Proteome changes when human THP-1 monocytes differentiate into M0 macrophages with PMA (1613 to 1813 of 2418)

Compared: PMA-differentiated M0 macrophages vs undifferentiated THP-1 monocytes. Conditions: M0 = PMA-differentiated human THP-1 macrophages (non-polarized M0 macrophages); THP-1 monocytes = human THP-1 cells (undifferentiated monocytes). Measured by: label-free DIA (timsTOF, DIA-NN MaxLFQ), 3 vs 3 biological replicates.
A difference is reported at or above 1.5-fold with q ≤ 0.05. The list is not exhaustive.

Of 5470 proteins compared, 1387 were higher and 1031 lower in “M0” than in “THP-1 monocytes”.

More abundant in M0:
- FCSK, L-fucose kinase [Q8N0W3]  2.1-fold, 2/2 agree
- TM9SF4, Transmembrane 9 superfamily member 4 [Q92544]  2.1-fold, 3/3 agree
- ITPR1, Inositol 1,4,5-trisphosphate-gated calcium channel ITPR1 [Q14643]  2.1-fold, 3/3 agree
- LAMTOR2, Ragulator complex protein LAMTOR2 [Q9Y2Q5]  2.1-fold, 3/3 agree
- ADPRH, ADP-ribosylhydrolase ARH1 [P54922]  2.1-fold, 3/3 agree
- PCBD1, Pterin-4-alpha-carbinolamine dehydratase [P61457]  2.1-fold, 3/3 agree
- ECI1, Enoyl-CoA delta isomerase 1, mitochondrial [P42126]  2.1-fold, 3/3 agree
- RHOT1, Mitochondrial Rho GTPase 1 [Q8IXI2]  2.1-fold, 3/3 agree
- FAHD2A, Oxaloacetate tautomerase FAHD2A, mitochondrial [Q96GK7]  2-fold, 3/3 agree
- SUPV3L1, ATP-dependent RNA helicase SUPV3L1, mitochondrial [Q8IYB8]  2-fold, 3/3 agree
- HAGH, Hydroxyacylglutathione hydrolase, mitochondrial [Q16775]  2-fold, 3/3 agree
- SH3PXD2B, SH3 and PX domain-containing protein 2B [A1X283]  2-fold, 3/3 agree
- PDHA1, Pyruvate dehydrogenase E1 component subunit alpha, somatic form, mitochondrial [P08559]  2-fold, 3/3 agree
- TOR1AIP2, Torsin-1A-interacting protein 2 [Q8NFQ8]  2-fold, 3/3 agree
- IQGAP1, Ras GTPase-activating-like protein IQGAP1 [P46940]  2-fold, 3/3 agree
- IGF2BP3, Insulin-like growth factor 2 mRNA-binding protein 3 [O00425]  2-fold, 3/3 agree
- ASAP1, Arf-GAP with SH3 domain, ANK repeat and PH domain-containing protein 1 [Q9ULH1]  2-fold, 3/3 agree
- SDHC, Succinate dehydrogenase cytochrome b560 subunit, mitochondrial [Q99643]  2-fold, 3/3 agree
- UQCC1, Ubiquinol-cytochrome c reductase complex assembly factor 1 [Q9NVA1]  2-fold, 3/3 agree
- NAMPT, Nicotinamide phosphoribosyltransferase [P43490]  2-fold, 3/3 agree
- ERAP1, Endoplasmic reticulum aminopeptidase 1 [Q9NZ08]  2-fold, 3/3 agree
- TPM4, Tropomyosin alpha-4 chain [P67936]  2-fold, 3/3 agree
- PDPR, Pyruvate dehydrogenase phosphatase regulatory subunit, mitochondrial [Q8NCN5]  2-fold, 3/3 agree
- GK, Glycerol kinase [P32189]  2-fold, 3/3 agree
- CYP20A1, Cytochrome P450 20A1 [Q6UW02]  2-fold, 3/3 agree
- GCHFR, GTP cyclohydrolase 1 feedback regulatory protein [P30047]  2-fold, 3/3 agree
- TYK2, Non-receptor tyrosine-protein kinase TYK2 [P29597]  2-fold, 3/3 agree
- TAP1, Antigen peptide transporter 1 [Q03518]  2-fold, 3/3 agree
- PXN, Paxillin [P49023]  2-fold, 3/3 agree
- RTN4, Reticulon-4 [Q9NQC3]  2-fold, 3/3 agree
- MTFMT, Methionyl-tRNA formyltransferase, mitochondrial [Q96DP5]  2-fold, 3/3 agree
- NCF4, Neutrophil cytosol factor 4 [Q15080]  2-fold, 3/3 agree
- SUCLG2, Succinate--CoA ligase [GDP-forming] subunit beta, mitochondrial [Q96I99]  2-fold, 3/3 agree
- TOR4A, Torsin-4A [Q9NXH8]  2-fold, 3/3 agree
- F8A1, 40-kDa huntingtin-associated protein [P23610]  2-fold, 3/3 agree
- RHOT2, Mitochondrial Rho GTPase 2 [Q8IXI1]  2-fold, 3/3 agree
- GPR89A/GPR89B, Golgi pH regulator A [B7ZAQ6]  2-fold, 3/3 agree
- ARL8B, ADP-ribosylation factor-like protein 8B [Q9NVJ2]  2-fold, 3/3 agree
- GPD2, Glycerol-3-phosphate dehydrogenase, mitochondrial [P43304]  2-fold, 3/3 agree
- TEX2, Testis-expressed protein 2 [Q8IWB9]  2-fold, 3/3 agree
- PDHB, Pyruvate dehydrogenase E1 component subunit beta, mitochondrial [P11177]  2-fold, 3/3 agree
- TIMM10B, Mitochondrial import inner membrane translocase subunit Tim10 B [Q9Y5J6]  2-fold, 3/3 agree
- TM9SF3, Transmembrane 9 superfamily member 3 [Q9HD45]  2-fold, 3/3 agree
- RAB8B, Ras-related protein Rab-8B [Q92930]  2-fold, 3/3 agree
- NCKAP1L, Nck-associated protein 1-like [P55160]  2-fold, 3/3 agree
- PRKAR1A, cAMP-dependent protein kinase type I-alpha regulatory subunit [P10644]  2-fold, 3/3 agree
- SLC12A4, Solute carrier family 12 member 4 [Q9UP95]  2-fold, 3/3 agree
- TMEM167A, Protein kish-A [Q8TBQ9]  2-fold, 3/3 agree
- PLEKHA2, Pleckstrin homology domain-containing family A member 2 [Q9HB19]  2-fold, 3/3 agree
- BCAT2, Branched-chain-amino-acid aminotransferase, mitochondrial [O15382]  2-fold, 3/3 agree
- KIAA2013, Uncharacterized protein KIAA2013 [Q8IYS2]  2-fold, 3/3 agree
- PURA, Transcriptional activator protein Pur-alpha [Q00577]  2-fold, 3/3 agree
- C11orf54, Ester hydrolase C11orf54 [Q9H0W9]  2-fold, 3/3 agree
- CDK5RAP3, CDK5 regulatory subunit-associated protein 3 [Q96JB5]  2-fold, 3/3 agree
- LDHD, Probable D-lactate dehydrogenase, mitochondrial [Q86WU2]  2-fold, 3/3 agree
- ITGAL, Integrin alpha-L [P20701]  2-fold, 3/3 agree
- SLC37A4, Glucose-6-phosphate exchanger SLC37A4 [O43826]  2-fold, 3/3 agree
- MICAL2, [F-actin]-monooxygenase MICAL2 [O94851]  2-fold, 3/3 agree
- TMT1B, Thiol S-methyltransferase TMT1B [Q6UX53]  2-fold, 3/3 agree
- SNX8, Sorting nexin-8 [Q9Y5X2]  2-fold, 3/3 agree
- ATP5MK, ATP synthase F(0) complex subunit k, mitochondrial [Q96IX5]  2-fold, 3/3 agree
- MTFR1L, Mitochondrial fission regulator 1-like [Q9H019]  2-fold, 3/3 agree
- SH3GLB1, Endophilin-B1 [Q9Y371]  2-fold, 3/3 agree
- NDUFB8, NADH dehydrogenase [ubiquinone] 1 beta subcomplex subunit 8, mitochondrial [O95169]  2-fold, 3/3 agree
- PDCD6, Programmed cell death protein 6 [O75340]  2-fold, 3/3 agree
- ARRB2, Beta-arrestin-2 [P32121]  2-fold, 3/3 agree
- BORCS5, BLOC-1-related complex subunit 5 [Q969J3]  2-fold, 3/3 agree
- SOAT1, Sterol O-acyltransferase 1 [P35610]  2-fold, 3/3 agree
- ZMPSTE24, CAAX prenyl protease 1 homolog [O75844]  2-fold, 3/3 agree
- GLB1, Beta-galactosidase [P16278]  2-fold, 3/3 agree
- CLIP1, CAP-Gly domain-containing linker protein 1 [P30622]  2-fold, 3/3 agree
- DLGAP4, Disks large-associated protein 4 [Q9Y2H0]  2-fold, 3/3 agree
- MAN1A2, Mannosyl-oligosaccharide 1,2-alpha-mannosidase IB [O60476]  2-fold, 3/3 agree
- ERP44, Endoplasmic reticulum resident protein 44 [Q9BS26]  2-fold, 3/3 agree
- RAP2C, Ras-related protein Rap-2c [Q9Y3L5]  2-fold, 3/3 agree
- SMPD2, Sphingomyelin phosphodiesterase 2 [O60906]  2-fold, 3/3 agree
- ZNF385A, Zinc finger protein 385A [Q96PM9]  2-fold, 3/3 agree
- SERPINH1, Serpin H1 [P50454]  2-fold, 3/3 agree
- NDUFC1, NADH dehydrogenase [ubiquinone] 1 subunit C1, mitochondrial [O43677]  2-fold, 3/3 agree
- TGOLN2, Trans-Golgi network integral membrane protein 2 [O43493]  2-fold, 3/3 agree
- HECA, Headcase protein homolog [Q9UBI9]  2-fold, 3/3 agree
- SDCBP, Syntenin-1 [O00560]  2-fold, 3/3 agree
- IGF2, Insulin-like growth factor 2 [P01344]  2-fold, 3/3 agree
- ITPR2, Inositol 1,4,5-trisphosphate-gated calcium channel ITPR2 [Q14571]  2-fold, 3/3 agree
- VPS16, Vacuolar protein sorting-associated protein 16 homolog [Q9H269]  2-fold, 3/3 agree
- TMX3, Protein disulfide-isomerase TMX3 [Q96JJ7]  2-fold, 3/3 agree
- PRPS1, Ribose-phosphate pyrophosphokinase 1 [P60891]  2-fold, 3/3 agree
- SLC30A1, Proton-coupled zinc antiporter SLC30A1 [Q9Y6M5]  2-fold, 3/3 agree
- RFT1, Man(5)GlcNAc(2)-PP-dolichol translocation protein RFT1 [Q96AA3]  2-fold, 3/3 agree
- AK3, GTP:AMP phosphotransferase AK3, mitochondrial [Q9UIJ7]  2-fold, 3/3 agree
- CYBC1, Cytochrome b-245 chaperone 1 [Q9BQA9]  1.9-fold, 3/3 agree
- MTRES1, Mitochondrial transcription rescue factor 1 [Q9P0P8]  1.9-fold, 3/3 agree
- PGRMC2, Membrane-associated progesterone receptor component 2 [O15173]  1.9-fold, 3/3 agree
- OS9, Protein OS-9 [Q13438]  1.9-fold, 3/3 agree
- NAB2, NGFI-A-binding protein 2 [Q15742]  1.9-fold, 3/3 agree
- LMAN2L, VIP36-like protein [Q9H0V9]  1.9-fold, 3/3 agree
- ATP5PF, ATP synthase peripheral stalk subunit F6, mitochondrial [P18859]  1.9-fold, 3/3 agree
- PAG1, Phosphoprotein associated with glycosphingolipid-enriched microdomains 1 [Q9NWQ8]  1.9-fold, 3/3 agree
- SIL1, Nucleotide exchange factor SIL1 [Q9H173]  1.9-fold, 3/3 agree
- RPN1, Dolichyl-diphosphooligosaccharide--protein glycosyltransferase subunit 1 [P04843]  1.9-fold, 3/3 agree

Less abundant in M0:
- UBE2A, Ubiquitin-conjugating enzyme E2 A [P49459]  1.6-fold, 3/3 agree
- YTHDF2, YTH domain-containing family protein 2 [Q9Y5A9]  1.6-fold, 3/3 agree
- NUFIP2, FMR1-interacting protein NUFIP2 [Q7Z417]  1.6-fold, 3/3 agree
- RNASET2, Ribonuclease T2 [O00584]  1.6-fold, 3/3 agree
- PPIP5K2, Inositol hexakisphosphate and diphosphoinositol-pentakisphosphate kinase 2 [O43314]  1.6-fold, 3/3 agree
- DNAJC7, DnaJ homolog subfamily C member 7 [Q99615]  1.6-fold, 3/3 agree
- DCP1A, mRNA-decapping enzyme 1A [Q9NPI6]  1.6-fold, 3/3 agree
- RNGTT, mRNA-capping enzyme [O60942]  1.6-fold, 3/3 agree
- GLO1, Lactoylglutathione lyase [Q04760]  1.6-fold, 3/3 agree
- RBM17, Splicing factor 45 [Q96I25]  1.6-fold, 3/3 agree
- CCDC174, Coiled-coil domain-containing protein 174 [Q6PII3]  1.6-fold, 2/2 agree
- TELO2, Telomere length regulation protein TEL2 homolog [Q9Y4R8]  1.6-fold, 2/2 agree
- THUMPD3, tRNA (guanine(6)-N(2))-methyltransferase THUMP3 [Q9BV44]  1.6-fold, 3/3 agree
- U2SURP, U2 snRNP-associated SURP motif-containing protein [O15042]  1.6-fold, 3/3 agree
- RUVBL2, RuvB-like 2 [Q9Y230]  1.6-fold, 3/3 agree
- EHMT1, Histone-lysine N-methyltransferase EHMT1 [Q9H9B1]  1.6-fold, 3/3 agree
- RIOK1, Serine/threonine-protein kinase RIO1 [Q9BRS2]  1.6-fold, 3/3 agree
- GPCPD1, Glycerophosphocholine phosphodiesterase GPCPD1 [Q9NPB8]  1.6-fold, 3/3 agree
- PFAS, Phosphoribosylformylglycinamidine synthase [O15067]  1.6-fold, 3/3 agree
- IRF3, Interferon regulatory factor 3 [Q14653]  1.6-fold, 3/3 agree
- KRI1, Protein KRI1 homolog [Q8N9T8]  1.6-fold, 3/3 agree
- PGM1, Phosphoglucomutase-1 [P36871]  1.6-fold, 3/3 agree
- BRD8, Bromodomain-containing protein 8 [Q9H0E9]  1.6-fold, 3/3 agree
- POLR1C, DNA-directed RNA polymerases I and III subunit RPAC1 [O15160]  1.6-fold, 3/3 agree
- METTL5, rRNA N(6)-adenosine-methyltransferase METTL5 [Q9NRN9]  1.6-fold, 3/3 agree
- RPL36, Large ribosomal subunit protein eL36 [Q9Y3U8]  1.6-fold, 3/3 agree
- NKRF, NF-kappa-B-repressing factor [O15226]  1.6-fold, 3/3 agree
- SMARCA5, SWI/SNF-related matrix-associated actin-dependent regulator of chromatin subfamily A member 5 [O60264]  1.6-fold, 3/3 agree
- PRMT7, Protein arginine N-methyltransferase 7 [Q9NVM4]  1.6-fold, 2/2 agree
- RIMOC1, RAB7A-interacting MON1-CCZ1 complex subunit 1 [A6NDU8]  1.6-fold, 2/2 agree
- RHEB, GTP-binding protein Rheb [Q15382]  1.6-fold, 3/3 agree
- PAF1, RNA polymerase II-associated factor 1 homolog [Q8N7H5]  1.6-fold, 3/3 agree
- ERLIN1, Erlin-1 [O75477]  1.6-fold, 3/3 agree
- AASDHPPT, L-aminoadipate-semialdehyde dehydrogenase-phosphopantetheinyl transferase [Q9NRN7]  1.6-fold, 3/3 agree
- MAPKAPK3, MAP kinase-activated protein kinase 3 [Q16644]  1.6-fold, 3/3 agree
- CCDC59, Thyroid transcription factor 1-associated protein 26 [Q9P031]  1.6-fold, 3/3 agree
- AFG2B, ATPase family gene 2 protein homolog B [Q9BVQ7]  1.6-fold, 3/3 agree
- NCK2, Cytoplasmic protein NCK2 [O43639]  1.6-fold, 3/3 agree
- PAPOLA, Poly(A) polymerase alpha [P51003]  1.6-fold, 3/3 agree
- WDR5, WD repeat-containing protein 5 [P61964]  1.6-fold, 3/3 agree
- ZMYND8, MYND-type zinc finger-containing chromatin reader ZMYND8 [Q9ULU4]  1.6-fold, 3/3 agree
- PPIE, Peptidyl-prolyl cis-trans isomerase E [Q9UNP9]  1.6-fold, 3/3 agree
- SERPINB10, Serpin B10 [P48595]  1.6-fold, 3/3 agree
- IPO5, Importin-5 [O00410]  1.6-fold, 3/3 agree
- FBXO22, F-box only protein 22 [Q8NEZ5]  1.6-fold, 3/3 agree
- WDR41, WD repeat-containing protein 41 [Q9HAD4]  1.6-fold, 3/3 agree
- EIF4A1, Eukaryotic initiation factor 4A-I [P60842]  1.6-fold, 3/3 agree
- MEAF6, Chromatin modification-related protein MEAF6 [Q9HAF1]  1.6-fold, 3/3 agree
- WAPL, Wings apart-like protein homolog [Q7Z5K2]  1.6-fold, 3/3 agree
- HNRNPAB, Heterogeneous nuclear ribonucleoprotein A/B [Q99729]  1.6-fold, 3/3 agree
- BOD1L1, Biorientation of chromosomes in cell division protein 1-like 1 [Q8NFC6]  1.6-fold, 3/3 agree
- NUDCD1, NudC domain-containing protein 1 [Q96RS6]  1.6-fold, 3/3 agree
- LZTFL1, Leucine zipper transcription factor-like protein 1 [Q9NQ48]  1.6-fold, 3/3 agree
- SBNO1, Protein strawberry notch homolog 1 [A3KN83]  1.6-fold, 3/3 agree
- CDYL, Chromodomain Y-like protein [Q9Y232]  1.6-fold, 2/2 agree
- RBM39, RNA-binding protein 39 [Q14498]  1.6-fold, 3/3 agree
- MPST, 3-mercaptopyruvate sulfurtransferase [P25325]  1.6-fold, 3/3 agree
- RPUSD2, Pseudouridylate synthase RPUSD2 [Q8IZ73]  1.6-fold, 3/3 agree
- IRAK4, Interleukin-1 receptor-associated kinase 4 [Q9NWZ3]  1.6-fold, 3/3 agree
- RBM26, RNA-binding protein 26 [Q5T8P6]  1.6-fold, 3/3 agree
- SSB, Lupus La protein [P05455]  1.6-fold, 3/3 agree
- AIDA, Axin interactor, dorsalization-associated protein [Q96BJ3]  1.6-fold, 3/3 agree
- RPL15, Large ribosomal subunit protein eL15 [P61313]  1.6-fold, 3/3 agree
- HDDC2, 5'-deoxynucleotidase HDDC2 [Q7Z4H3]  1.6-fold, 3/3 agree
- PELO, Protein pelota homolog [Q9BRX2]  1.6-fold, 3/3 agree
- SMARCB1, SWI/SNF-related matrix-associated actin-dependent regulator of chromatin subfamily B member 1 [Q12824]  1.6-fold, 3/3 agree
- XRCC1, DNA repair protein XRCC1 [P18887]  1.6-fold, 3/3 agree
- NME2, Nucleoside diphosphate kinase B [P22392]  1.6-fold, 3/3 agree
- ZDHHC3, Palmitoyltransferase ZDHHC3 [Q9NYG2]  1.6-fold, 3/3 agree
- POLR3C, DNA-directed RNA polymerase III subunit RPC3 [Q9BUI4]  1.6-fold, 3/3 agree
- NONO, Non-POU domain-containing octamer-binding protein [Q15233]  1.6-fold, 3/3 agree
- TRIM25, E3 ubiquitin/ISG15 ligase TRIM25 [Q14258]  1.6-fold, 3/3 agree
- WDR36, WD repeat-containing protein 36 [Q8NI36]  1.6-fold, 3/3 agree
- PRKCD, Protein kinase C delta type [Q05655]  1.6-fold, 3/3 agree
- UTP20, Small subunit processome component 20 homolog [O75691]  1.6-fold, 3/3 agree
- DDX55, ATP-dependent RNA helicase DDX55 [Q8NHQ9]  1.6-fold, 3/3 agree
- WBP4, WW domain-binding protein 4 [O75554]  1.6-fold, 3/3 agree
- NOL6, Nucleolar protein 6 [Q9H6R4]  1.6-fold, 3/3 agree
- SSNA1, Microtubule nucleation factor SSNA1 [O43805]  1.6-fold, 2/2 agree
- GCA, Grancalcin [P28676]  1.6-fold, 3/3 agree
- MITD1, MIT domain-containing protein 1 [Q8WV92]  1.6-fold, 2/2 agree
- HEATR1, HEAT repeat-containing protein 1 [Q9H583]  1.6-fold, 3/3 agree
- PTPN7, Tyrosine-protein phosphatase non-receptor type 7 [P35236]  1.6-fold, 3/3 agree
- CHMP5, Charged multivesicular body protein 5 [Q9NZZ3]  1.6-fold, 3/3 agree
- PPP6R1, Serine/threonine-protein phosphatase 6 regulatory subunit 1 [Q9UPN7]  1.6-fold, 3/3 agree
- KDM4A, Lysine-specific demethylase 4A [O75164]  1.6-fold, 3/3 agree
- NPM3, Nucleoplasmin-3 [O75607]  1.6-fold, 3/3 agree
- PLCG1, 1-phosphatidylinositol 4,5-bisphosphate phosphodiesterase gamma-1 [P19174]  1.6-fold, 3/3 agree
- UPF2, Regulator of nonsense transcripts 2 [Q9HAU5]  1.6-fold, 3/3 agree
- RAB32, Ras-related protein Rab-32 [Q13637]  1.6-fold, 3/3 agree
- LARP4B, La-related protein 4B [Q92615]  1.6-fold, 3/3 agree
- SMAD4, Mothers against decapentaplegic homolog 4 [Q13485]  1.6-fold, 3/3 agree
- RNF114, E3 ubiquitin-protein ligase RNF114 [Q9Y508]  1.6-fold, 3/3 agree
- LY75, Lymphocyte antigen 75 [O60449]  1.6-fold, 3/3 agree
- GBE1, 1,4-alpha-glucan-branching enzyme [Q04446]  1.6-fold, 3/3 agree
- PPP5C, Serine/threonine-protein phosphatase 5 [P53041]  1.6-fold, 3/3 agree
- UBL5, Ubiquitin-like protein 5 [Q9BZL1]  1.6-fold, 3/3 agree
- PRMT1, Protein arginine N-methyltransferase 1 [Q99873]  1.6-fold, 3/3 agree
- HSPB1, Heat shock protein beta-1 [P04792]  1.6-fold, 3/3 agree
- SETMAR, Histone-lysine N-methyltransferase SETMAR [Q53H47]  1.6-fold, 2/2 agree
- PGP, Glycerol-3-phosphate phosphatase [A6NDG6]  1.6-fold, 3/3 agree